# Slc7a2, Cationic amino acid transporter 2, Mus musculus

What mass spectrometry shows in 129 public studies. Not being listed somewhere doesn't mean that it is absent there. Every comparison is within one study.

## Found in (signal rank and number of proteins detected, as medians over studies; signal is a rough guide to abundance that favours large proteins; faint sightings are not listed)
pancreatic islets | no. 1200 of 7200 (4 studies, 960 to 1400)
spinal cord macrophages | no. 1300 of 8400 (1 study)
MIN6 cells | no. 1400 of 8300 (1 study)
liver-recruited macrophages | no. 1300 of 4600 (1 study)
alveolar macrophages | no. 1500 of 4000 (1 study)
cortex | no. 2000 of 6700 (1 study)
thoracic aorta | no. 2200 of 7900 (1 study)
dorsal root ganglion | no. 2300 of 7900 (3 studies, 1900 to 4500)
circle of Willis | no. 1700 of 4000 (1 study)
hepatocytes | no. 2300 of 7100 (2 studies, 2200 to 2500)
pancreas | no. 2600 of 7400 (2 studies, 2000 to 3200)
lymph node fibroblastic reticular cells | no. 1600 of 2800 (1 study)
lens | no. 1800 of 3100 (2 studies)
bone marrow-derived dendritic cells (Mus musculus with Murine coronavirus) | no. 1700 of 2600 (1 study)
liver | no. 2500 of 5400 (52 studies, middle half 2200 to 3000)
forebrain | no. 3300 of 7600 (1 study)
late 2-cell embryo | no. 2800 of 5200 (2 studies, 2500 to 3100)
embryonic fibroblasts | no. 3600 of 8200 (3 studies, 780 to 5200)
nucleus pulposus | no. 2600 of 4300 (1 study)
sciatic nerve | no. 3200 of 5800 (2 studies, 2500 to 3800)
hypothalamus | no. 3600 of 7100 (3 studies, 3300 to 4800)
hippocampus | no. 3400 of 6400 (8 studies, middle half 2700 to 4300)
late 1-cell embryo | no. 3100 of 5200 (2 studies, 2800 to 3500)
spinal cord neural stem cells | no. 3200 of 5400 (1 study)
full-grown oocytes | no. 2900 of 4200 (1 study)
cerebral cortex | no. 4200 of 8600 (1 study)
cerebellum | no. 3800 of 7000 (2 studies, 3000 to 4500)
NIH-3T3 cells | no. 3500 of 5800 (2 studies, 3200 to 3700)
cortical astrocytes | no. 3700 of 6500 (1 study)
thalamus | no. 4500 of 8800 (1 study)
MII oocytes | no. 3500 of 5200 (2 studies, 3300 to 3600)
spinal cord stem cell cultures | no. 3400 of 4900 (1 study)
striatum | no. 4600 of 8800 (1 study)
brain | no. 4100 of 6900 (12 studies, middle half 3500 to 4800)
CD8+ T cells | no. 4400 of 7700 (1 study)
astrocytes | no. 4300 of 6800 (2 studies, 3900 to 4800)
lung fibroblasts | no. 4500 of 7100 (1 study)
spleen | no. 5000 of 8400 (2 studies, 4900 to 5200)
lung | no. 5400 of 9400 (2 studies, 4800 to 6100)
kidney | no. 7300 of 11000 (1 study)

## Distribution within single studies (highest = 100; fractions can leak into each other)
liver 100, brain 54, kidney 9
liver 100, brain 67, kidney 30
dorsal root ganglion 100, dorsal spinal cord 53, sciatic nerve 19

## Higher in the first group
bone marrow-derived macrophages from mice; LPS (24 h) vs untreated, wild type: quantified only in WT LPS 24h (n=3)
brain of C57BL/6J mice; 4 weeks vs 1 week of age: 2.4× (n=9)
cultured dorsal root ganglion explants of adult wild-type mice; oxaliplatin (50 uM, 48 h) vs vehicle: 1.7× (n=4)
immortalized adult-derived mouse microglial (IMG) cells; interleukin-4 (24 h) vs untreated, in wild type cells: 4.6× (n=3)
immortalized adult-derived mouse microglial (IMG) cells; LPS (24 h) vs untreated, in wild type cells: 5.1× (n=3)
immortalized adult-derived mouse microglial (IMG) cells; interleukin-4 (24 h) vs untreated, in Kdm5b knockout cells: 3.7× (n=3)
immortalized adult-derived mouse microglial (IMG) cells; LPS (24 h) vs untreated, in Kdm5b knockout cells: 2.3× (n=3)
immortalized mouse macrophages (wild type); LPS (24 h) vs untreated: 2.5× (n=3)
immortalized mouse macrophages with CRISPR MARCKS knockout; LPS (6 h) vs untreated, in MARCKS knockout cells: 4.9× (n=3)
immortalized mouse macrophages with CRISPR MARCKS knockout; LPS (24 h) vs untreated, in MARCKS knockout cells: 7.4× (n=3)
mouse oocytes and preimplantation embryos; late 1-cell embryo vs MII oocyte: 1.8× (n=3)
liver of BALB/c nude mice; SEKI melanoma xenograft cachexia vs tumour-free controls, females: 1.4× (n=2)
liver of C57BL/6J mice; 4 weeks vs 1 week of age: 1.8× (n=10)
liver of mice; liver-specific Lonp1 knockout vs wild type: 3.3× (n=3)
cytoplasmic fraction of livers from 3-month-old C57BL/6 mice; p62 T352A knock-in vs p62 wild type, both with hepatocyte Atg7 knockout: 4.2×
liver of mice; long-acting glucagon analogue vs vehicle, chow diet: 32× (n=4)
liver of mice; long-acting glucagon analogue vs vehicle, wild type on high-fat diet: 49× (n=4)
lung tissue of mice; bleomycin-induced fibrosis at day 28 vs healthy day 0: 1.6× (n=4)
quiescent primary lung fibroblasts from mice, grown to confluence in culture; 450 mOsm/l medium vs 350 mOsm/l control, both at 37 °C: 1.3× (n=2)
mouse macrophages in culture; Neisseria OMVs (50 µg/mL, 24 h) vs PBS: 4.6× (n=3)
macrophages differentiated in culture from mouse Hoxb8 progenitors with M-CSF; LPS (100 ng/ml, 24 h) vs untrained: quantified only in LPS (n=4)
primary hepatocytes isolated from liver of adult male C57BL/6NTac mice and 2D-cultured vs liver of adult male C57BL/6NTac mice; 24 h 2D culture of primary hepatocytes vs whole liver: 1.6× (n=8)

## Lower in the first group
mouse oocytes and preimplantation embryos; 8-cell embryo vs 4-cell embryo: 2.4× (n=3)
primary hepatocytes isolated from mouse liver, cultured; Lrrc58 siRNA B vs scramble siRNA: 1.4× (n=5)
immortalized adult-derived mouse microglial (IMG) cells; Kdm5b knockout pool vs wild type, both with LPS for 24 h: 1.9× (n=3)
liver tissue of adult male C57BL/6N mice on a high-fat diet vs liver tissue of adult male C57BL/6N mice on a chow diet; high-fat diet vs chow diet, both vehicle-treated: 2× (n=3)
liver of adult male C57BL/6J mice; high-fat diet vs normal chow diet: 4.6× (n=2)
liver of mice; advanced NASH (fibrotic) vs normal: 1.9× (n=8)
cytoplasmic fraction of livers from 3-month-old C57BL/6 mice; hepatocyte-specific Atg7 knockout vs control: 5.4×
oocyte-like cells (mini-oocytes) induced in culture from mouse embryonic stem cells vs fully grown oocytes collected from ovaries of mice; 4F mini-oocytes (day 21) vs in vivo fully grown oocytes: 2.6× (n=3)
oocyte-like cells (mini-oocytes) induced in culture from mouse embryonic stem cells vs fully grown oocytes collected from ovaries of mice; 8F mini-oocytes (day 21) vs in vivo fully grown oocytes: 2.5× (n=3)
NIH3T3 mouse fibroblast stable clones expressing human Erk1; Erk1 R84H vs wild-type Erk1, day 1: 8× (n=3)
NIH3T3 mouse fibroblast stable clones expressing human Erk1; Erk1 R84S vs wild-type Erk1, day 3: 3.5× (n=3)
NIH3T3 mouse fibroblast stable clones expressing human Erk1; Erk1 R84H vs wild-type Erk1, day 3: 4.7× (n=3)
pancreas of mice; cerulein-induced acute pancreatitis vs sham: 1.9× (n=6)
spleen of C57BL/6J mice; 8 weeks vs 4 weeks of age: 3.1× (n=10)

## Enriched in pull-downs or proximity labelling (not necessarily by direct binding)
biotin-phenol proximity-labeled streptavidin pull-downs from AAV-infected primary mouse cortical neurons; APEX2-CDK3 proximity labeling vs control AAV: 3.2× (n=3)
lysosomal immunoprecipitates from doxycycline-inducible Cas9 mouse embryonic fibroblasts expressing TMEM192 tags; TMEM192-3xHA Lyso-IP vs TMEM192-2xFlag control IP: 3.1× (n=4)
lysosome immunoprecipitates from liver of adult mice; LysoTag (L+) lysosome IP vs control (L-) IP: 44× (n=3)

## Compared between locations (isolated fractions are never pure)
Mus musculus; brain capillary fraction vs whole brain lysate: 2.3× higher (n=4)
Mus musculus; dorsal spinal cord vs dorsal root ganglia: 1.8× lower (n=6)
Mus musculus; kidney vs brain: 5.8× lower (n=2)
Mus musculus nuclear extract; kidney vs liver, ZT7: quantified only in Liver ZT7 (n=3)
Mus musculus nuclear extract; kidney vs liver, ZT10: quantified only in Liver ZT10 (n=3)
Mus musculus; liver vs brain: 1.8× higher (n=2)
Mus musculus; liver vs brain: 1.5× higher (n=2)
Mus musculus nuclear extract; lung vs liver, ZT7: 7.3× lower (n=3)

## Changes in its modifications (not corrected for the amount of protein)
S24 phosphorylation (P18581): ULK1/ULK2 double knockout mouse embryonic fibroblasts; HBSS starvation (1 h) vs fed DMEM, in ULK1-re-expressing cells: 2.4× lower (n=5)
S28 phosphorylation (P18581): ULK1/ULK2 double knockout mouse embryonic fibroblasts; HBSS starvation (1 h) vs fed DMEM, in ULK1-re-expressing cells: 1.9× lower (n=5)
S28 phosphorylation (P18581): ULK1/ULK2 double knockout mouse embryonic fibroblasts; human ULK1 re-expression vs vector control, both starved in HBSS: 13× higher (n=5)
S463 phosphorylation (P18581): liver of mice; long-acting glucagon analogue vs vehicle, chow diet: 9.7× higher (n=4)
S463 phosphorylation (P18581): liver of mice; long-acting glucagon analogue vs vehicle, wild type on high-fat diet: 8.3× higher (n=4)
S621 phosphorylation (P18581): quiescent primary lung fibroblasts from mice, grown to confluence in culture; 450 mOsm/l medium vs 350 mOsm/l control, both at 37 °C: 1.3× higher (n=2)
S645 phosphorylation (P18581): mouse 3T3-L1 adipocytes differentiated in culture; TNF vs untreated, both insulin-stimulated: 16× higher (n=4)
S645 phosphorylation (P18581): mouse 3T3-L1 adipocytes differentiated in culture; TNF vs untreated, both unstimulated: 12× higher (n=4)
S645 phosphorylation (P18581): brain (anterior left hemisphere) of mice; P301S (PS19) tauopathy model vs wild type: 2.7× higher (n=4)
S645 phosphorylation (P18581): cortex of 4-6 week-old mice; TrkC D240A;D242A knock-in vs wild type: 1.6× higher (n=4)
S645 phosphorylation (P18581): ULK1/ULK2 double knockout mouse embryonic fibroblasts; HBSS starvation (1 h) vs fed DMEM, in ULK1-re-expressing cells: 1.9× lower (n=5)
S645 phosphorylation (P18581): hippocampus of 4-week-old mice; TrkC D240A;D242A knock-in vs wild type: 2× higher (n=4)
S645 phosphorylation (P18581): liver of mice; long-acting glucagon analogue vs vehicle, chow diet: 7.1× higher (n=4)
S645 phosphorylation (P18581): liver of mice; long-acting glucagon analogue vs vehicle, wild type on high-fat diet: 5× higher (n=4)
S645 phosphorylation (P18581): quiescent primary lung fibroblasts from mice, grown to confluence in culture; 450 mOsm/l medium vs 350 mOsm/l control, both at 37 °C: 3.1× higher (n=2)
S645 phosphorylation (P18581): isolated pancreatic islets of mice; norepinephrine (30 min) vs untreated: 1.6× lower (n=3)